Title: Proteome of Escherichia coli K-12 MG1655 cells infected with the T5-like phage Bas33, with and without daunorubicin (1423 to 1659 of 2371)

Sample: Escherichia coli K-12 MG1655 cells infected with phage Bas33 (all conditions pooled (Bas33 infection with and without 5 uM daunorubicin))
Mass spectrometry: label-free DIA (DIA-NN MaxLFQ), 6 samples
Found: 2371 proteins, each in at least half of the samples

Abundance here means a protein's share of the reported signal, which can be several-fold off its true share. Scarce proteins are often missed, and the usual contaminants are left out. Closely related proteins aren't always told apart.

ydgJ Uncharacterized oxidoreductase YdgJ [P77376] — 51 ppm
hemN Oxygen-independent coproporphyrinogen III oxidase [P32131] — 51 ppm
metN Methionine import ATP-binding protein MetN [P30750] — 51 ppm
tsaC Threonylcarbamoyl-AMP synthase [P45748] — 51 ppm
rlmA 23S rRNA (guanine(745)-N(1))-methyltransferase [P36999] — 51 ppm
dgcQ Probable diguanylate cyclase DgcQ [P76330] — 51 ppm
ypfJ Uncharacterized protein YpfJ [P64429] — 50 ppm
gpmB Probable phosphoglycerate mutase GpmB [P0A7A2] — 50 ppm
yraR Putative NAD(P)-binding protein YraR [P45469] — 50 ppm
bas33_0053 RNA repair protein [A0AAE7VSM6] — 50 ppm, seen in 3 of 6
hybD Hydrogenase 2 maturation protease [P37182] — 50 ppm
waaF Lipopolysaccharide heptosyltransferase 2 [P37692] — 50 ppm
bas33_0139 O-spanin [A0AAE8AZG1] — 50 ppm, seen in 3 of 6
xylF D-xylose-binding periplasmic protein [P37387] — 50 ppm
dgkA Diacylglycerol kinase [P0ABN1] — 50 ppm
qorB Quinone oxidoreductase 2 [P39315] — 50 ppm
rnt Ribonuclease T [P30014] — 50 ppm
hha Hemolysin expression-modulating protein Hha [P0ACE3] — 50 ppm
speG Spermidine N(1)-acetyltransferase [P0A951] — 50 ppm
gudD Glucarate dehydratase [P0AES2] — 50 ppm
galT Galactose-1-phosphate uridylyltransferase [P09148] — 50 ppm
mdoB Phosphoglycerol transferase I [P39401] — 50 ppm
ppk Polyphosphate kinase [P0A7B1] — 50 ppm
cpxA Sensor histidine kinase CpxA [P0AE82] — 49 ppm
rbsD D-ribose pyranase [P04982] — 49 ppm
yegS Lipid kinase YegS [P76407] — 49 ppm
nhaB Na(+)/H(+) antiporter NhaB [P0AFA7] — 49 ppm
degS Serine endoprotease DegS [P0AEE3] — 49 ppm
aroE Shikimate dehydrogenase (NADP(+)) [P15770] — 49 ppm
yjbQ UPF0047 protein YjbQ [P0AF48] — 49 ppm
malQ 4-alpha-glucanotransferase [P15977] — 49 ppm
pncA Nicotinamidase [P21369] — 48 ppm
yhaJ Probable HTH-type transcriptional regulator YhaJ [P67660] — 48 ppm
bas33_0002 Terminase, large subunit [A0AAE7VT45] — 48 ppm, seen in 3 of 6
ycgL Protein YcgL [P0AB43] — 48 ppm
aroA 3-phosphoshikimate 1-carboxyvinyltransferase [P0A6D3] — 48 ppm
lpxT Lipid A 1-diphosphate synthase [P76445] — 48 ppm
yjiM Putative dehydratase subunit YjiM [P39384] — 48 ppm
yjdI Uncharacterized protein YjdI [P0AF59] — 48 ppm
paaY Phenylacetic acid degradation protein PaaY [P77181] — 48 ppm
nsrR HTH-type transcriptional repressor NsrR [P0AF63] — 48 ppm
dapE Succinyl-diaminopimelate desuccinylase [P0AED7] — 48 ppm
recR Recombination protein RecR [P0A7H6] — 48 ppm
nanR HTH-type transcriptional repressor NanR [P0A8W0] — 48 ppm
yodC Uncharacterized protein YodC [P64517] — 47 ppm
pdxY Pyridoxal kinase PdxY [P77150] — 47 ppm
yciT Uncharacterized HTH-type transcriptional regulator YciT [P76034] — 47 ppm
cpdA 3',5'-cyclic adenosine monophosphate phosphodiesterase CpdA [P0AEW4] — 47 ppm
eutB Ethanolamine ammonia-lyase large subunit [P0AEJ6] — 47 ppm
cstA Peptide transporter CstA [P15078] — 47 ppm
rspR HTH-type transcriptional repressor RspR [P0ACM2] — 47 ppm
fadD Long-chain-fatty-acid--CoA ligase [P69451] — 47 ppm
ygeA Broad specificity amino-acid racemase YgeA [P03813] — 47 ppm
ygfK Putative oxidoreductase YgfK [Q46811] — 47 ppm
tolR Tol-Pal system protein TolR [P0ABV6] — 47 ppm
yacL UPF0231 protein YacL [P0A8E5] — 47 ppm
ycjF UPF0283 membrane protein YcjF [P0A8R7] — 47 ppm
ycjY Uncharacterized protein YcjY [P76049] — 47 ppm
cpxP Periplasmic protein CpxP [P0AE85] — 46 ppm
wbbJ Putative lipopolysaccharide biosynthesis O-acetyl transferase WbbJ [P37750] — 46 ppm
dnaT Replication restart protein DnaT [P0A8J2] — 46 ppm
wbbK Putative glycosyltransferase WbbK [P37751] — 46 ppm
iraP Anti-adapter protein IraP [P0AAN9] — 46 ppm
wecC UDP-N-acetyl-D-mannosamine dehydrogenase [P27829] — 46 ppm
mscL Large-conductance mechanosensitive channel [P0A742] — 46 ppm
emtA Endo-type membrane-bound lytic murein transglycosylase A [P0C960] — 46 ppm
cutC PF03932 family protein CutC [P67826] — 46 ppm
yddH Uncharacterized protein YddH [P76121] — 46 ppm
dmsD Tat proofreading chaperone DmsD [P69853] — 45 ppm
hisF Imidazole glycerol phosphate synthase subunit HisF [P60664] — 45 ppm
ftsX Cell division protein FtsX [P0AC30] — 45 ppm
tatE Sec-independent protein translocase protein TatE [P0A843] — 45 ppm
mltB Membrane-bound lytic murein transglycosylase B [P41052] — 45 ppm
yciU Putative double-stranded DNA mimic protein YciU [P0A8L7] — 45 ppm
diaA DnaA initiator-associating protein DiaA [P66817] — 45 ppm
yafC Uncharacterized HTH-type transcriptional regulator YafC [P30864] — 45 ppm
dbpA ATP-dependent RNA helicase DbpA [P21693] — 45 ppm
dicA HTH-type transcriptional regulator DicA [P06966] — 45 ppm
relA GTP pyrophosphokinase [P0AG20] — 45 ppm
cueO Multicopper oxidase CueO [P36649] — 45 ppm
mntR Transcriptional regulator MntR [P0A9F1] — 44 ppm
lapB Lipopolysaccharide assembly protein B [P0AB58] — 44 ppm
gppA Guanosine-5'-triphosphate,3'-diphosphate pyrophosphatase [P25552] — 44 ppm
chbB PTS system N,N'-diacetylchitobiose-specific EIIB component [P69795] — 44 ppm
hiuH 5-hydroxyisourate hydrolase [P76341] — 44 ppm
yceI Protein YceI [P0A8X2] — 44 ppm
narI Respiratory nitrate reductase 1 gamma chain [P11350] — 44 ppm
epd D-erythrose-4-phosphate dehydrogenase [P0A9B6] — 44 ppm
yfaY NMN amidohydrolase-like protein YfaY [P77808] — 44 ppm
rluF Dual-specificity RNA pseudouridine synthase RluF [P32684] — 44 ppm
fdhF Formate dehydrogenase H [P07658] — 44 ppm
pcnB Poly(A) polymerase I [P0ABF1] — 44 ppm
tcyP L-cystine transporter TcyP [P77529] — 44 ppm
ugpQ Glycerophosphodiester phosphodiesterase, cytoplasmic [P10908] — 44 ppm
epmA Elongation factor P--(R)-beta-lysine ligase [P0A8N7] — 44 ppm
panZ PanD regulatory factor [P37613] — 43 ppm
tabA Toxin-antitoxin biofilm protein TabA [P0AF96] — 43 ppm
anmK Anhydro-N-acetylmuramic acid kinase [P77570] — 43 ppm
yjjU Uncharacterized protein YjjU [P39407] — 43 ppm
mrcB Penicillin-binding protein 1B [P02919] — 43 ppm
exuR Exu regulon transcriptional regulator [P0ACL2] — 43 ppm
yehS Uncharacterized protein YehS [P33355] — 43 ppm
torA Trimethylamine-N-oxide reductase 1 [P33225] — 43 ppm, seen in 3 of 6
waaG Lipopolysaccharide glucosyltransferase WaaG [P25740] — 43 ppm
ubiI 2-octaprenylphenol hydroxylase [P25535] — 43 ppm
miaA tRNA dimethylallyltransferase [P16384] — 43 ppm
slmA Nucleoid occlusion factor SlmA [P0C093] — 43 ppm
mlrA HTH-type transcriptional regulator MlrA [P33358] — 43 ppm
dxr 1-deoxy-D-xylulose 5-phosphate reductoisomerase [P45568] — 43 ppm
bas33_0043 Uncharacterized protein [A0AAE8B165] — 43 ppm, seen in 3 of 6
ycjG L-Ala-D/L-Glu epimerase [P51981] — 42 ppm
kch Voltage-gated potassium channel Kch [P31069] — 42 ppm
serB Phosphoserine phosphatase [P0AGB0] — 42 ppm
selA L-seryl-tRNA(Sec) selenium transferase [P0A821] — 42 ppm
yfgJ Uncharacterized protein YfgJ [P76575] — 42 ppm
bas33_0013 Tail terminator protein [A0AAE8B152] — 42 ppm, seen in 3 of 6
pdhR Pyruvate dehydrogenase complex repressor [P0ACL9] — 42 ppm
lplA Lipoate-protein ligase A [P32099] — 42 ppm
mmuM Homocysteine S-methyltransferase [Q47690] — 42 ppm
hemH Ferrochelatase [P23871] — 42 ppm
napA Periplasmic nitrate reductase [P33937] — 41 ppm
syd Protein Syd [P0A8U0] — 41 ppm
lptG Lipopolysaccharide export system permease protein LptG [P0ADC6] — 41 ppm
yigB 5-amino-6-(5-phospho-D-ribitylamino)uracil phosphatase YigB [P0ADP0] — 41 ppm
ygeW Putative carbamoyltransferase YgeW [Q46803] — 41 ppm
ampD 1,6-anhydro-N-acetylmuramyl-L-alanine amidase AmpD [P13016] — 41 ppm
cedA Cell division activator CedA [P0AE60] — 41 ppm
hcr NADH oxidoreductase HCR [P75824] — 41 ppm
sdhE FAD assembly factor SdhE [P64559] — 41 ppm
maa Maltose O-acetyltransferase [P77791] — 41 ppm
bas33_0120 Phage protein [A0AAE8B019] — 41 ppm, seen in 3 of 6
hxpA Hexitol phosphatase A [P77625] — 41 ppm
glnP Glutamine transport system permease protein GlnP [P0AEQ6] — 40 ppm
dgt Deoxyguanosinetriphosphate triphosphohydrolase [P15723] — 40 ppm
ravA Regulatory ATPase RavA [P31473] — 40 ppm
sapA Probable ABC transporter periplasmic-binding protein SapA [Q47622] — 40 ppm
nadR Trifunctional NAD biosynthesis/regulator protein NadR [P27278] — 40 ppm
mltA Membrane-bound lytic murein transglycosylase A [P0A935] — 40 ppm
rpiR HTH-type transcriptional regulator RpiR [P0ACS7] — 40 ppm
moeB Molybdopterin-synthase adenylyltransferase [P12282] — 40 ppm
feaB Phenylacetaldehyde dehydrogenase [P80668] — 40 ppm
ybaL Putative cation/proton antiporter YbaL [P39830] — 40 ppm
idi Isopentenyl-diphosphate Delta-isomerase [Q46822] — 40 ppm
rsmD Ribosomal RNA small subunit methyltransferase D [P0ADX9] — 40 ppm
fadM Long-chain acyl-CoA thioesterase FadM [P77712] — 39 ppm
zntB Zinc transport protein ZntB [P64423] — 39 ppm
ybbO Uncharacterized oxidoreductase YbbO [P0AFP4] — 39 ppm
gadE Transcriptional regulator GadE [P63204] — 39 ppm
dnaC Replicative helicase loader DnaC [P0AEF0] — 39 ppm
yjjV Uncharacterized metal-dependent hydrolase YjjV [P39408] — 39 ppm
nudL Uncharacterized Nudix hydrolase NudL [P43337] — 39 ppm
mdoH Glucans biosynthesis glucosyltransferase H [P62517] — 39 ppm
letB Lipophilic envelope-spanning tunnel protein B [P76272] — 39 ppm
trmH tRNA (guanosine(18)-2'-O)-methyltransferase [P0AGJ2] — 39 ppm
djlA Co-chaperone protein DjlA [P31680] — 39 ppm
glnE Bifunctional glutamine synthetase adenylyltransferase/adenylyl-removing enzyme [P30870] — 39 ppm
bas33_0077 Cell wall hydrolase [A0AAE7VT97] — 39 ppm, seen in 3 of 6
trmL tRNA (cytidine(34)-2'-O)-methyltransferase [P0AGJ7] — 39 ppm
emrA Multidrug export protein EmrA [P27303] — 39 ppm
carA Carbamoyl phosphate synthase small chain [P0A6F1] — 39 ppm
rseA Anti-sigma-E factor RseA [P0AFX7] — 39 ppm
bas33_0001 Terminase small subunit [A0AAE7VSP5] — 39 ppm, seen in 3 of 6
mrcA Penicillin-binding protein 1A [P02918] — 39 ppm
feoB Fe(2+) transporter FeoB [P33650] — 38 ppm
cysG Siroheme synthase [P0AEA8] — 38 ppm
ptrA Protease 3 [P05458] — 38 ppm
bas33_0039 Homing endonuclease [A0AAE7VTU3] — 38 ppm, seen in 3 of 6
tamA Translocation and assembly module subunit TamA [P0ADE4] — 38 ppm
hisA 1-(5-phosphoribosyl)-5-[(5-phosphoribosylamino)methylideneamino] imidazole-4-carboxamide isomerase [P10371] — 38 ppm
moaD Molybdopterin synthase sulfur carrier subunit [P30748] — 38 ppm
rffH Glucose-1-phosphate thymidylyltransferase 2 [P61887] — 38 ppm
purF Amidophosphoribosyltransferase [P0AG16] — 38 ppm
bas33_0069 Uncharacterized protein [A0AAE7VTW8] — 38 ppm, seen in 3 of 6
yagE Putative 2-dehydro-3-deoxy-D-gluconate aldolase YagE [P75682] — 37 ppm
yjcH Inner membrane protein YjcH [P0AF54] — 37 ppm, seen in 5 of 6
rnd Ribonuclease D [P09155] — 37 ppm
yeiE Uncharacterized HTH-type transcriptional regulator YeiE [P0ACR4] — 37 ppm
cycA D-serine/D-alanine/glycine transporter [P0AAE0] — 37 ppm
yecM Protein YecM [P52007] — 37 ppm
tcdA tRNA threonylcarbamoyladenosine dehydratase [Q46927] — 37 ppm
rluE Ribosomal large subunit pseudouridine synthase E [P75966] — 37 ppm
ftsP Cell division protein FtsP [P26648] — 37 ppm
proW Glycine betaine/proline betaine transport system permease protein ProW [P14176] — 37 ppm
lptC Lipopolysaccharide export system protein LptC [P0ADV9] — 37 ppm
sixA Phosphohistidine phosphatase SixA [P76502] — 37 ppm
mltG Endolytic murein transglycosylase [P28306] — 36 ppm
ybhA Pyridoxal phosphate phosphatase YbhA [P21829] — 36 ppm
rnhA Ribonuclease HI [P0A7Y4] — 36 ppm
yjeI Uncharacterized protein YjeI [P0AF70] — 36 ppm
speC Constitutive ornithine decarboxylase [P21169] — 36 ppm
alr Alanine racemase, biosynthetic [P0A6B4] — 36 ppm
ybiV Sugar phosphatase YbiV [P75792] — 36 ppm
yaaA DNA-binding and peroxide stress resistance protein YaaA [P0A8I3] — 36 ppm
lasT Uncharacterized tRNA/rRNA methyltransferase LasT [P37005] — 36 ppm
tusE Sulfurtransferase TusE [P0AB18] — 36 ppm
gss Bifunctional glutathionylspermidine synthetase/amidase [P0AES0] — 36 ppm
hslR Heat shock protein 15 [P0ACG8] — 36 ppm
surE 5'/3'-nucleotidase SurE [P0A840] — 36 ppm
nadK NAD kinase [P0A7B3] — 36 ppm
hyaC Probable Ni/Fe-hydrogenase 1 B-type cytochrome subunit [P0AAM1] — 36 ppm
hdeD Protein HdeD [P0AET5] — 36 ppm
pgpC Phosphatidylglycerophosphatase C [P0AD42] — 36 ppm
lsrG (4S)-4-hydroxy-5-phosphonooxypentane-2,3-dione isomerase [P64461] — 36 ppm
bas33_0038 DNA helicase [A0AAE7VSL7] — 35 ppm, seen in 3 of 6
coaD Phosphopantetheine adenylyltransferase [P0A6I6] — 35 ppm
tilS tRNA(Ile)-lysidine synthase [P52097] — 35 ppm
rstB Sensor protein RstB [P18392] — 35 ppm
csqR HTH-type transcriptional repressor CsqR [P32144] — 35 ppm
aroF Phospho-2-dehydro-3-deoxyheptonate aldolase, Tyr-sensitive [P00888] — 35 ppm
dsbG Thiol:disulfide interchange protein DsbG [P77202] — 35 ppm
gph Phosphoglycolate phosphatase [P32662] — 35 ppm
glgX Glycogen debranching enzyme [P15067] — 35 ppm
ytfE Iron-sulfur cluster repair protein YtfE [P69506] — 35 ppm
uxaB Altronate oxidoreductase [P0A6L7] — 35 ppm
tcyN L-cystine transport system ATP-binding protein TcyN [P37774] — 35 ppm
mraY Phospho-N-acetylmuramoyl-pentapeptide-transferase [P0A6W3] — 35 ppm
mocA Molybdenum cofactor cytidylyltransferase [Q46810] — 35 ppm
bisC Biotin sulfoxide reductase [P20099] — 35 ppm
ftsK DNA translocase FtsK [P46889] — 35 ppm
bas33_0021 Central straight fiber [A0AAE7VST3] — 35 ppm, seen in 3 of 6
lolC Lipoprotein-releasing system transmembrane protein LolC [P0ADC3] — 35 ppm
hemD Uroporphyrinogen-III synthase [P09126] — 35 ppm
asmA Protein AsmA [P28249] — 35 ppm
nikR Nickel-responsive regulator [P0A6Z6] — 35 ppm
btuR Corrinoid adenosyltransferase [P0A9H5] — 35 ppm
nudK GDP-mannose pyrophosphatase [P37128] — 35 ppm
gntR HTH-type transcriptional regulator GntR [P0ACP5] — 34 ppm
nanK N-acetylmannosamine kinase [P45425] — 34 ppm
nudF ADP-ribose pyrophosphatase [Q93K97] — 34 ppm
yjfP Esterase YjfP [P39298] — 34 ppm
rclA Probable pyridine nucleotide-disulfide oxidoreductase RclA [P77212] — 34 ppm
dsbD Thiol:disulfide interchange protein DsbD [P36655] — 34 ppm, seen in 5 of 6
tonB Protein TonB [P02929] — 34 ppm
bas33_0035 Uncharacterized protein [A0AAE7VSX4] — 34 ppm, seen in 3 of 6
nirD Nitrite reductase (NADH) small subunit [P0A9I8] — 34 ppm
yfbR 5'-deoxynucleotidase YfbR [P76491] — 34 ppm
tus DNA replication terminus site-binding protein [P16525] — 34 ppm